YGP1 – Protein YGP1 in Saccharomyces cerevisiae [P38616]

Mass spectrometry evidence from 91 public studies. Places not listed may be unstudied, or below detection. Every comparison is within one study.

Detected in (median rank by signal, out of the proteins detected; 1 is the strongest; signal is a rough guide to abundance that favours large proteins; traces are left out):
• colonies; #62 of 2500 (1 study)
• meiotic cells; #280 of 2600 (1 study)
• cultured cells; #540 of 3000 (79 studies, middle half 280 to 1100)
• yeast bread (Triticum aestivum with Saccharomyces cerevisiae); #800 of 1400 (1 study)

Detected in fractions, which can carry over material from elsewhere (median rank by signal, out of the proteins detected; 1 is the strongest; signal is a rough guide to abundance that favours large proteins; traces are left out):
• cultured cells, soluble fraction; #440 of 2700 (2 studies, 410 to 460)

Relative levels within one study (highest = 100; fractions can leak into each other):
• fractions of cultured cells: whole 100, crude membranes 28, ER membranes, Rtn1 immunoisolation 19, carbonate-washed membranes 16
• fractions of cultured cells: 100 kDa filter retentate 100, 50 kDa filter retentate 64, 30 kDa filter retentate 3

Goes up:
• wild-type Saccharomyces cerevisiae cells grown in SCD medium; rpn4 deletion vs wild type, both untreated: 8.6× (n=4)
• soluble fraction of Saccharomyces cerevisiae cultures; 37 °C for 30 min vs 25 °C: 1.6× (n=6)
• soluble fraction of Saccharomyces cerevisiae cultures; 42 °C for 30 min vs 25 °C: 1.8× (n=6)
• soluble fraction of Saccharomyces cerevisiae cultures; 42 °C for 30 min then recovery at 25 °C vs 25 °C: 2.3× (n=3)
• BY4741 yeast cells; NatB catalytic subunit (naa20) knockout vs wild type, both in synthetic complete medium at 30 °C: 3.3× (n=4)
• Saccharomyces cerevisiae cells grown in synthetic complete glucose medium; ups1Δ vs wild type: 2.5× (n=4)
• Saccharomyces cerevisiae cells; 42 °C for 60 min vs 25 °C, wild type: 2.5× (n=3)
• Saccharomyces cerevisiae cells; 37 °C for 60 min vs 25 °C, wild type: 2.1× (n=3)
• Saccharomyces cerevisiae BY4741 yeast cells; spe1 deletion vs wild type, both under 6 h nitrogen starvation: 1.7× (n=4)
• Saccharomyces cerevisiae cells; UPF3 deletion vs wild type: 1.5× (n=4)
• W303 Saccharomyces cerevisiae cells synchronized in G1 with alpha factor and released; nocodazole mitotic arrest (90 min) vs early S-phase (30 min) after release from G1: 1.6× (n=3)
• exponentially growing Saccharomyces cerevisiae W303 cells in YEPD medium at 25 °C; ubc4 deletion vs wild type: 1.6× (n=3)
• Saccharomyces cerevisiae BY4741 cells grown in YPD; 41°C for 4 h vs 25°C, in wild-type: 5.4× (n=3)
• Saccharomyces cerevisiae BY4741 cells; 2 h glycerol at 37°C vs glucose, wild type: 2× (n=4)
• Saccharomyces cerevisiae W303-derived yeast cells; pho81 deletion vs wild type, both under phosphate starvation: 2.4× (n=3)
• Saccharomyces cerevisiae W303-derived yeast cells; atg13 pho81 double deletion vs wild type, both under phosphate starvation: 2.7× (n=3)
• clarified lysate of Saccharomyces cerevisiae BY4742 cells from log-phase culture; desiccated and rehydrated soluble fraction vs total lysate: 2.6× (n=3)
• whole-cell homogenate of Saccharomyces cerevisiae (strain SSY122) cells grown in SCD medium; 8 mM DTT (2 h) vs untreated: 2.8× (n=3)
• whole-cell homogenate of Saccharomyces cerevisiae (strain SSY122) cells grown in SCD medium; 2 ug/ml tunicamycin (3 h) vs untreated: 1.9× (n=3)
• Saccharomyces cerevisiae cells; ethanol vs glucose as carbon source, wild type: 15× (n=4)
• whole-cell lysates of W303 yeast expressing V5-Pdr3; PSD1 overexpression import stress vs no stress: 1.7× (n=3)
• haploid Saccharomyces cerevisiae cells grown in SCD medium; prior heat shock vs no heat shock, 1 h glucose starvation: 2.9× (n=4)
• haploid Saccharomyces cerevisiae cells grown in SCD medium; prior heat shock vs no heat shock, 20 h glucose starvation: 4.3× (n=4)
• vacuoles isolated from Saccharomyces cerevisiae cells; vps1 deletion vs wild type: 2.9× (n=3)

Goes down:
• Saccharomyces cerevisiae P1 strain colonies grown 4 days on GMA medium; whi2 deletion vs wild type: 2.5× (n=3)
• Saccharomyces cerevisiae P1 strain colonies grown 4 days on GMA medium; psr1 psr2 double deletion vs wild type: 2.9× (n=3)
• Saccharomyces cerevisiae chemostat cultures at dilution rate 0.2 per hour; nitrogen limitation (C/N 30) vs carbon limitation: 7× (n=2)
• Saccharomyces cerevisiae chemostat cultures at dilution rate 0.2 per hour; nitrogen limitation (C/N 50) vs carbon limitation: 3.9× (n=2)
• Saccharomyces cerevisiae chemostat cultures at dilution rate 0.2 per hour; nitrogen limitation (C/N 115) vs carbon limitation: 3.3× (n=2)
• chromatin fraction of alpha-factor G1-arrested Saccharomyces cerevisiae cells; Zeocin vs untreated, in wild-type cells: 1.9× (n=3)
• Saccharomyces cerevisiae cells; Hsf1 depletion with Msn2/Msn4 deletion vs wild type, at 25 °C: 2.9× (n=3)
• Saccharomyces cerevisiae cells; Hsf1 depletion with Msn2/Msn4 deletion vs wild type, at 37 °C for 60 min: 4× (n=3)
• Saccharomyces cerevisiae cells; Hsf1 depletion with Msn2/Msn4 deletion vs wild type, at 42 °C for 60 min: 5.1× (n=3)
• Saccharomyces cerevisiae anchor-away strain cells; Hsf1 depletion with Msn2/Msn4 deletion vs control strain, at 25 °C: 4.7× (n=3); this study has 2 more such comparisons
• Saccharomyces cerevisiae cells; 2 h recovery vs YPE growth, wild type: 2× (n=3)
• Saccharomyces cerevisiae BY4741 rrp6 deletion cells vs Saccharomyces cerevisiae BY4741 wild-type cells; rrp6 deletion vs wild type, both naive: 1.6× (n=4)
• Saccharomyces cerevisiae W303-derived yeast cells; atg13 deletion vs wild type, both under nitrogen starvation: 2× (n=3)
• Saccharomyces cerevisiae W303-derived yeast cells; atg13 pho81 double deletion vs wild type, both under nitrogen starvation: 2.4× (n=3)
• whole cells of Saccharomyces cerevisiae strain BY4741; oleate vs glucose as carbon source: 2× (n=4)

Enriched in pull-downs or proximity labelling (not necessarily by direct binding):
• anti-HA pull-downs from Saccharomyces cerevisiae cell lysates; HA-PUB1 WT pull-down vs background control pull-down: quantified only in PUB1 WT (n=5)
• anti-HA pull-downs from Saccharomyces cerevisiae cell lysates; HA-PUB1 mutant N pull-down vs background control pull-down: quantified only in PUB1 mutant N (n=5)
• anti-GFP pull-downs from Saccharomyces cerevisiae rho0 cells lacking mitochondrial DNA grown in galactose medium; Hsp78-GFP pull-down vs control pull-down, both in rho0 cells: 3.3× (n=4)